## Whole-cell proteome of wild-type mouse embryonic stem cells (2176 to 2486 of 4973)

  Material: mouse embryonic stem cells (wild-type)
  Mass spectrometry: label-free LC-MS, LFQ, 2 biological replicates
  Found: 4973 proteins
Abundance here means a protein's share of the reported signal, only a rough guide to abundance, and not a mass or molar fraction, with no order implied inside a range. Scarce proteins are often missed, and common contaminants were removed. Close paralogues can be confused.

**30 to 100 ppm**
gene name	protein id	description
Abcc4	E9Q236	ATP-binding cassette sub-family C member 4
Abi1	Q8CBW3	Abl interactor 1
Acadl	P51174	Long-chain specific acyl-CoA dehydrogenase, mitochondrial
Acsl1	P41216	Long-chain-fatty-acid--CoA ligase 1
Adprs	Q8CG72	ADP-ribosylhydrolase ARH3
Ahnak2	E9PYB0	
Ak4	Q9WUR9	Adenylate kinase 4, mitochondrial
Alad	P10518	Delta-aminolevulinic acid dehydratase
Anapc7	Q9WVM3	Anaphase-promoting complex subunit 7
Apip	Q9WVQ5	Methylthioribulose-1-phosphate dehydratase
Apobec3	Q99J72	DNA dC->dU-editing enzyme APOBEC-3
Apool	Q78IK4	MICOS complex subunit Mic27
Arl3	Q9WUL7	ADP-ribosylation factor-like protein 3
Armc8	Q9DBR3	Armadillo repeat-containing protein 8
Asah1	Q9WV54	Acid ceramidase
Asl	Q91YI0	Argininosuccinate lyase
Atad2	Q8CDM1	ATPase family AAA domain-containing protein 2
Atad5	Q4QY64	ATPase family AAA domain-containing protein 5
Banf1	O54962	Barrier-to-autointegration factor
Blvrb	Q923D2	Flavin reductase (NADPH)
Bola2	Q8BGS2	BolA-like protein 2
Cand2	Q6ZQ73	Cullin-associated NEDD8-dissociated protein 2
Cbfb	Q08024	Core-binding factor subunit beta
Ccdc22	Q9JIG7	Coiled-coil domain-containing protein 22
Ccdc6	D3YZP9	Coiled-coil domain-containing protein 6
Ccdc86	Q9JJ89	Coiled-coil domain-containing protein 86
Ccz1	Q8C1Y8	Vacuolar fusion protein CCZ1 homolog
Cdca8	Q8BHX3	Borealin
Cenpe	Q6RT24	Centromere-associated protein E
Cenpu	Q8C4M7	Centromere protein U
Chchd6	Q91VN4	MICOS complex subunit Mic25
Chmp5	Q9D7S9	Charged multivesicular body protein 5
Cit	P49025	Citron Rho-interacting kinase
Cmas	Q99KK2	N-acylneuraminate cytidylyltransferase
Cnot8	Q9D8X5	CCR4-NOT transcription complex subunit 8
Coa3	Q9D2R6	Cytochrome c oxidase assembly factor 3 homolog, mitochondrial
Cog4	Q8R1U1	Conserved oligomeric Golgi complex subunit 4
Cpped1	Q8BFS6	Serine/threonine-protein phosphatase CPPED1
Crk	Q64010	Adapter molecule crk
Crocc	Q8CJ40	Rootletin
Ctsb	P10605	Cathepsin B
Ctsz	Q9WUU7	Cathepsin Z
Ctu2	Q3U308	Cytoplasmic tRNA 2-thiolation protein 2
Cwf19l1	Q8CI33	CWF19-like protein 1
Cwf19l2	Q8BG79	CWF19-like protein 2
Cyp51a1	Q8K0C4	Lanosterol 14-alpha demethylase
Dars2	Q8BIP0	Aspartate--tRNA ligase, mitochondrial
Dbi	P31786	Acyl-CoA-binding protein
Dbn1	Q9QXS6	Drebrin
Dbr1	Q923B1	Lariat debranching enzyme
Dbt	P53395	Lipoamide acyltransferase component of branched-chain alpha-keto acid dehydrogenase complex, mitochondrial
Dcaf8	Q8N7N5	DDB1- and CUL4-associated factor 8
Ddx41	Q91VN6	Probable ATP-dependent RNA helicase DDX41
Dhcr24	Q8VCH6	Delta(24)-sterol reductase
Dhrs1	Q99L04	Dehydrogenase/reductase SDR family member 1
Dhrs7b	Q99J47	Dehydrogenase/reductase SDR family member 7B
Dmtn	Q9WV69	Dematin
Dnaaf10	Q8BGF3	Dynein axonemal assembly factor 10
Dnajc10	Q9DC23	DnaJ homolog subfamily C member 10
Dvl2	Q60838	Segment polarity protein dishevelled homolog DVL-2
E2f4	Q8R0K9	Transcription factor E2F4
Eif1ad	Q3THJ3	Probable RNA-binding protein EIF1AD
Enpp3	Q6DYE8	Ectonucleotide pyrophosphatase/phosphodiesterase family member 3
Ercc6l	Q8BHK9	DNA excision repair protein ERCC-6-like
Ero1a	Q8R180	ERO1-like protein alpha
Exosc2	Q8VBV3	Exosome complex component RRP4
Exosc5	Q9CRA8	Exosome complex component RRP46
Faf2	Q3TDN2	FAS-associated factor 2
Fam98a	Q3TJZ6	Protein FAM98A
Fastkd2	Q922E6	FAST kinase domain-containing protein 2, mitochondrial
Fn1	P11276	Fibronectin
Fsaf1	Q8CIL4	40S small subunit processome assembly factor 1
Gatd3	Q9D172	Glutamine amidotransferase-like class 1 domain-containing protein 3, mitochondrial
Gcdh	Q60759	Glutaryl-CoA dehydrogenase, mitochondrial
Gclc	P97494	Glutamate--cysteine ligase catalytic subunit
Gemin2	Q9CQQ4	Gem-associated protein 2
Gfpt1	P47856	Glutamine--fructose-6-phosphate aminotransferase [isomerizing] 1
Ggct	Q9D7X8	Gamma-glutamylcyclotransferase
Git1	Q68FF6	ARF GTPase-activating protein GIT1
Glrx	Q9QUH0	Glutaredoxin-1
Gna13	P27601	Guanine nucleotide-binding protein subunit alpha-13
Golga5	Q9QYE6	Golgin subfamily A member 5
Gorasp2	Q99JX3	Golgi reassembly-stacking protein 2
Gpatch4	Q3TFK5	G patch domain-containing protein 4
Gpatch8	A2A6A1	G patch domain-containing protein 8
Gpt2	Q8BGT5	Alanine aminotransferase 2
Grsf1	Q8C5Q4	G-rich sequence factor 1
Gtf3c1	Q8K284	General transcription factor 3C polypeptide 1
H1-0	P10922	Histone H1.0
Hagh	Q99KB8	Hydroxyacylglutathione hydrolase, mitochondrial
Heatr6	Q6P1G0	HEAT repeat-containing protein 6
Hebp1	Q9R257	Heme-binding protein 1
Hexb	P20060	Beta-hexosaminidase subunit beta
Hmgb3	O54879	High mobility group protein B3
Hmgn5	Q9JL35	High mobility group nucleosome-binding domain-containing protein 5
Hmox2	O70252	Heme oxygenase 2
Htatsf1	Q8BGC0	17S U2 SnRNP complex component HTATSF1
Icam1	P13597	Intercellular adhesion molecule 1
Ifitm2	Q99J93	Interferon-induced transmembrane protein 2
Igfbp2	P47877	Insulin-like growth factor-binding protein 2
Ilkap	Q8R0F6	Integrin-linked kinase-associated serine/threonine phosphatase 2C
Impdh1	P50096	Inosine-5'-monophosphate dehydrogenase 1
Ints9	Q8K114	Integrator complex subunit 9
Ipo8	Q7TMY7	Importin-8
Ivns1abp	Q920Q8	Influenza virus NS1A-binding protein homolog
Iws1	Q8C1D8	Protein IWS1 homolog
Jpt1	P97825	Jupiter microtubule associated homolog 1
Katnb1	Q8BG40	Katanin p80 WD40 repeat-containing subunit B1
Kif18b	Q6PFD6	Kinesin-like protein KIF18B
Klc1	O88447	Kinesin light chain 1
Lancl2	Q9JJK2	LanC-like protein 2
Lin7c	O88952	Protein lin-7 homolog C
Lss	Q8BLN5	Lanosterol synthase
Macroh2a2	Q8CCK0	Core histone macro-H2A.2
Map1lc3b	Q9CQV6	Microtubule-associated protein 1 light chain 3 beta
Marchf5	Q3KNM2	E3 ubiquitin-protein ligase MARCHF5
Mark2	Q05512	Serine/threonine-protein kinase MARK2
Mcat	Q8R3F5	Malonyl-CoA-acyl carrier protein transacylase, mitochondrial
Med17	Q8VCD5	Mediator of RNA polymerase II transcription subunit 17
Melk	Q61846	Maternal embryonic leucine zipper kinase
Mepce	Q8K3A9	7SK snRNA methylphosphate capping enzyme
Mettl3	Q8C3P7	N(6)-adenosine-methyltransferase catalytic subunit METTL3
Mkrn1	Q9QXP6	E3 ubiquitin-protein ligase makorin-1
Mnat1	P51949	CDK-activating kinase assembly factor MAT1
Mob1a/Mob1b	Q921Y0	MOB kinase activator 1A
Mrpl11	Q9CQF0	Large ribosomal subunit protein uL11m
Mrpl15	Q9CPR5	Large ribosomal subunit protein uL15m
Mrpl28	Q9D1B9	Large ribosomal subunit protein bL28m
Mrpl40	Q9Z2Q5	Large ribosomal subunit protein mL40
Mrps18b	Q99N84	Small ribosomal subunit protein mS40
Mrps23	Q8VE22	Small ribosomal subunit protein mS23
Mrps30	Q9D0G0	Large ribosomal subunit protein mL65
Mrps35	Q8BJZ4	Small ribosomal subunit protein mS35
Msi2	Q920Q6	RNA-binding protein Musashi homolog 2
Mtmr7	Q9Z2C9	Phosphatidylinositol-3-phosphate phosphatase MTMR7
Mtor	Q9JLN9	Serine/threonine-protein kinase mTOR
Naa30	Q8CES0	N-alpha-acetyltransferase 30
Ncbp2	Q9CQ49	Nuclear cap-binding protein subunit 2
Ncbp3	Q8BZR9	Nuclear cap-binding protein subunit 3
Ncoa3	O09000	Nuclear receptor coactivator 3
Ndufa12	Q7TMF3	NADH dehydrogenase [ubiquinone] 1 alpha subcomplex subunit 12
Ndufa7	Q9Z1P6	NADH dehydrogenase [ubiquinone] 1 alpha subcomplex subunit 7
Ndufb11	O09111	NADH dehydrogenase [ubiquinone] 1 beta subcomplex subunit 11, mitochondrial
Ndufb8	Q9D6J5	NADH dehydrogenase [ubiquinone] 1 beta subcomplex subunit 8, mitochondrial
Ndufb9	Q9CQJ8	NADH dehydrogenase [ubiquinone] 1 beta subcomplex subunit 9
Ndufs4	Q9CXZ1	NADH dehydrogenase [ubiquinone] iron-sulfur protein 4, mitochondrial
Ndufv2	Q9D6J6	NADH dehydrogenase [ubiquinone] flavoprotein 2, mitochondrial
Nelfe	P19426	Negative elongation factor E
Nmt2	O70311	Glycylpeptide N-tetradecanoyltransferase 2
Nnt	Q61941	NAD(P) transhydrogenase, mitochondrial
Nom1	Q3UFM5	Nucleolar MIF4G domain-containing protein 1
Nqo1	Q64669	NAD(P)H dehydrogenase [quinone] 1
Nr0b1	Q61066	Nuclear receptor subfamily 0 group B member 1
Nras	P08556	GTPase NRas
Nsdhl	Q9R1J0	Sterol-4-alpha-carboxylate 3-dehydrogenase, decarboxylating
Nt5dc2	Q91X76	5'-nucleotidase domain containing 2
Nucb1	Q02819	Nucleobindin-1
Nudt16l1	Q8VHN8	Tudor-interacting repair regulator protein
Nup210	Q9QY81	Nuclear pore membrane glycoprotein 210
Nup58	Q8R332	Nucleoporin p58/p45
Oard1	Q8R5F3	ADP-ribose glycohydrolase OARD1
Obsl1	D3YYU8	Obscurin-like protein 1
Ociad1	Q9CRD0	OCIA domain-containing protein 1
Orc5	Q9WUV0	Origin recognition complex subunit 5
Pafah1b3	Q61205	Platelet-activating factor acetylhydrolase IB subunit alpha1
Parp2	O88554	Poly [ADP-ribose] polymerase 2
Pdlim5	Q8CI51	PDZ and LIM domain protein 5
Pdlim7	Q3TJD7	PDZ and LIM domain protein 7
Pelo	Q80X73	Protein pelota homolog
Pex14	Q9R0A0	Peroxisomal membrane protein PEX14
Pex19	Q8VCI5	Peroxisomal biogenesis factor 19
Pgm2	Q7TSV4	Phosphopentomutase
Phc1	Q64028	Polyhomeotic-like protein 1
Phf6	Q9D4J7	PHD finger protein 6
Pi4ka	E9Q3L2	Phosphatidylinositol 4-kinase alpha
Plp2	Q9R1Q7	Proteolipid protein 2
Poldip2	Q91VA6	Polymerase delta-interacting protein 2
Polr1e	Q8K202	DNA-directed RNA polymerase I subunit RPA49
Polr2d	Q9D7M8	DNA-directed RNA polymerase II subunit RPB4
Por	P37040	NADPH--cytochrome P450 reductase
Pou2f1	P25425	POU domain, class 2, transcription factor 1
Ppa2	Q91VM9	Inorganic pyrophosphatase 2, mitochondrial
Ppcs	Q8VDG5	Phosphopantothenate--cysteine ligase
Ppil2	Q9D787	RING-type E3 ubiquitin-protein ligase PPIL2
Ppp1r14b	Q62084	Protein phosphatase 1 regulatory subunit 14B
Pqbp1	Q91VJ5	Polyglutamine-binding protein 1
Prdx5	P99029	Peroxiredoxin-5, mitochondrial
Prim2	P33610	DNA primase large subunit
Prkdc	P97313	DNA-dependent protein kinase catalytic subunit
Psme2	P97372	Proteasome activator complex subunit 2
Ptbp3	Q8BHD7	Polypyrimidine tract-binding protein 3
Ptms	Q9D0J8	Parathymosin
Ptpn1	P35821	Tyrosine-protein phosphatase non-receptor type 1
Pura	P42669	Transcriptional activator protein Pur-alpha
Pus1	Q9WU56	Pseudouridylate synthase 1 homolog
Rab23	P35288	Ras-related protein Rab-23
Rab35	Q6PHN9	Ras-related protein Rab-35
Rab9a	Q9R0M6	Ras-related protein Rab-9A
Rabgap1	A2AWA9	Rab GTPase-activating protein 1
Rad23a	P54726	UV excision repair protein RAD23 homolog A
Rbbp5	Q8BX09	Retinoblastoma-binding protein 5
Rest	Q8VIG1	RE1-silencing transcription factor
Rnaseh2a	Q9CWY8	Ribonuclease H2 subunit A
Rnf20	Q5DTM8	E3 ubiquitin-protein ligase BRE1A
Rock2	P70336	Rho-associated protein kinase 2
Rpf1	Q7TND5	Ribosome production factor 1
Rpp30	O88796	Ribonuclease P protein subunit p30
Rps4l	Q3V1Z5	40S ribosomal protein S4
Rpusd2	Q149F1	Pseudouridylate synthase RPUSD2
Rrp15	Q9CYX7	RRP15-like protein
Rybp	Q8CCI5	RING1 and YY1-binding protein
Saal1	Q9D2C2	Protein SAAL1
Scaf8	Q6DID3	SR-related and CTD-associated factor 8
Sdhc	Q9CZB0	Succinate dehydrogenase cytochrome b560 subunit, mitochondrial
Sec24b	Q80ZX0	SEC24 homolog B, COPII coat complex component
Setdb1	O88974	Histone-lysine N-methyltransferase SETDB1
Sh3bgrl3	Q91VW3	SH3 domain-binding glutamic acid-rich-like protein 3
Shcbp1	Q9Z179	SHC SH2 domain-binding protein 1
Sinhcaf	Q8C8M1	SIN3-HDAC complex-associated factor
Ska3	Q8C263	SKA complex subunit 3
Slc25a1	Q8JZU2	Tricarboxylate transport protein, mitochondrial
Snap47	Q8R570	Synaptosomal-associated protein 47
Snapin	Q9Z266	SNARE-associated protein Snapin
Snf8	Q9CZ28	Vacuolar-sorting protein SNF8
Snx27	Q3UHD6	Sorting nexin-27
Snx6	Q6P8X1	Sorting nexin-6
Spats2	Q8K1N4	Spermatogenesis-associated serine-rich protein 2
Spc24	Q9D083	Kinetochore protein Spc24
Spin1	Q61142	Spindlin-1
Srpra	Q9DBG7	Signal recognition particle receptor subunit alpha
Srsf4	Q8VE97	Serine/arginine-rich splicing factor 4
Ssr4	Q62186	Translocon-associated protein subunit delta
Strn4	P58404	Striatin-4
Stt3b	Q3TDQ1	Dolichyl-diphosphooligosaccharide--protein glycosyltransferase subunit STT3B
Stx12	Q9ER00	Syntaxin-12
Stxbp2	Q64324	Syntaxin-binding protein 2
Sugp1	Q8CH02	SURP and G-patch domain-containing protein 1
Sumf2	Q8BPG6	Inactive C-alpha-formylglycine-generating enzyme 2
Syne2	Q6ZWQ0	Nesprin-2
Tbl1x	Q9QXE7	F-box-like/WD repeat-containing protein TBL1X
Tfdp1	Q08639	Transcription factor Dp-1
Tgs1	Q923W1	Trimethylguanosine synthase
Timm23	Q9WTQ8	Mitochondrial import inner membrane translocase subunit Tim23
Timm8a1	Q9WVA2	Mitochondrial import inner membrane translocase subunit Tim8 A
Tmed2	Q9R0Q3	Transmembrane emp24 domain-containing protein 2
Tmem33	Q9CR67	Transmembrane protein 33
Tnpo2	Q99LG2	Transportin-2
Trip10	Q8CJ53	Cdc42-interacting protein 4
Trmt5	Q9D0C4	tRNA (guanine(37)-N(1))-methyltransferase
Tsnax	Q9QZE7	Translin-associated protein X
Ttc4	Q8R3H9	Tetratricopeptide repeat protein 4
Tuba1c	P68373	Tubulin alpha-1C chain
Tuba4a	P68368	Tubulin alpha-4A chain
Ubl4a	P21126	Ubiquitin-like protein 4A
Ubl7	Q91W67	Ubiquitin-like protein 7
Ufd1	P70362	Ubiquitin recognition factor in ER-associated degradation protein 1
Ufl1	Q8CCJ3	E3 UFM1-protein ligase 1
Uqcr10	Q8R1I1	Cytochrome b-c1 complex subunit 9
Use1	Q9CQ56	Vesicle transport protein USE1
Usp19	Q3UJD6	Ubiquitin carboxyl-terminal hydrolase 19
Usp36	B1AQJ2	Ubiquitin carboxyl-terminal hydrolase 36
Utp11	Q9CZJ1	Probable U3 small nucleolar RNA-associated protein 11
Utp25	Q8BTT6	U3 small nucleolar RNA-associated protein 25 homolog
Vamp3/Vamp2	P63024	Vesicle-associated membrane protein 3
Washc5	Q8C2E7	WASH complex subunit 5
Wdr76	A6PWY4	WD repeat-containing protein 76
Yif1b	Q9CX30	Protein YIF1B
Znf219	Q6IQX8	Zinc finger protein 219
Znf428	Q8C1M2	Zinc finger protein 428
Znf512	Q69Z99	Zinc finger protein 512
Zng1	Q8VEH6	Zinc-regulated GTPase metalloprotein activator 1
Znhit3	Q9CQK1	Zinc finger HIT domain-containing protein 3
Znhit6	Q3UFB2	Box C/D snoRNA protein 1

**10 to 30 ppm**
symbol	accession	description
Adissp	Q9D1K7	Adipose-secreted signaling protein
Bag1	Q60739	BAG family molecular chaperone regulator 1
Bcl2l13	P59017	Bcl-2-like protein 13
Cbx1	P83917	Chromobox protein homolog 1
Ccnh	Q61458	Cyclin-H
Ccnk	O88874	Cyclin-K
Cd2bp2	Q9CWK3	CD2 antigen cytoplasmic tail-binding protein 2
Cdc20	Q9JJ66	Cell division cycle protein 20 homolog
Cdkn2aip	Q8BI72	CDKN2A-interacting protein
Chmp1a	Q921W0	Charged multivesicular body protein 1a
Ephx2	P34914	Bifunctional epoxide hydrolase 2
Fam162a	Q9D6U8	Protein FAM162A
Fyttd1	Q91Z49	UAP56-interacting factor
Gaa	P70699	Lysosomal alpha-glucosidase
Gfer	P56213	FAD-linked sulfhydryl oxidase ALR
Gtf2h1	Q9DBA9	General transcription factor IIH subunit 1
Hjurp	Q6PG16	Holliday junction recognition protein
Hspa1a/Hspa1b	Q61696	Heat shock 70 kDa protein 1A
Krt19	P19001	Keratin, type I cytoskeletal 19
Mcm3ap	Q9WUU9	Germinal-center associated nuclear protein
Mybl2	P48972	Myb-related protein B
Ncoa5	Q91W39	Nuclear receptor coactivator 5
Ndufb4	Q9CQC7	NADH dehydrogenase [ubiquinone] 1 beta subcomplex subunit 4
Osbp	Q3B7Z2	Oxysterol-binding protein 1
Plekha7	Q3UIL6	Pleckstrin homology domain-containing family A member 7
Ppfia1	B2RXW8	Ppfia1 protein
Ppp2r5a	Q6PD03	Serine/threonine-protein phosphatase 2A 56 kDa regulatory subunit alpha isoform
Rbm7	Q9CQT2	RNA-binding protein 7
Rcn1	Q05186	Reticulocalbin-1
Rnf40	Q3U319	E3 ubiquitin-protein ligase BRE1B
Sap30bp	Q02614	SAP30-binding protein
Sp1	O89090	Transcription factor Sp1
Srpk2	O54781	SRSF protein kinase 2
Toe1	Q9D2E2	Target of EGR1 protein 1
Tom1	O88746	Target of Myb1 membrane trafficking protein
Vps25	Q9CQ80	Vacuolar protein-sorting-associated protein 25
Vta1	Q9CR26	Vacuolar protein sorting-associated protein VTA1 homolog
Zwilch	Q8R060	Protein zwilch homolog